# Protein disulfide isomerase-like 2-1 (PDIL2-1), Oryza sativa

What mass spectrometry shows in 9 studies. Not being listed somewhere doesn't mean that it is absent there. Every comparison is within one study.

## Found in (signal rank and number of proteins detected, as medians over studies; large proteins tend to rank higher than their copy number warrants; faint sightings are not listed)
  cultured cells  no. 140 of 1900 (1 study)
  shoot  no. 300 of 4300 (1 study)
  shoot (Oryza sativa with Rhizoctonia solani)  no. 320 of 4300 (1 study)
  anther  no. 240 of 1700 (1 study)
  leaf  no. 460 of 6200 (5 studies, 270 to 840)
  seed  no. 470 of 6000 (1 study)
  seedling  no. 610 of 4200 (1 study)
  leaf (Oryza sativa with Magnaporthe oryzae)  no. 1500 of 2300 (1 study)

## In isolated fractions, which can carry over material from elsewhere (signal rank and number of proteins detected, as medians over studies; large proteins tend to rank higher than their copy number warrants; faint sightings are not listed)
  shoot, extracellular vesicles  no. 260 of 3900 (1 study)
  shoot, extracellular vesicles (Oryza sativa with Rhizoctonia solani)  no. 250 of 3300 (1 study)

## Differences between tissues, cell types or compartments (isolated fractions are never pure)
  Oryza sativa | seed vs leaf | 2.4x higher (n=3)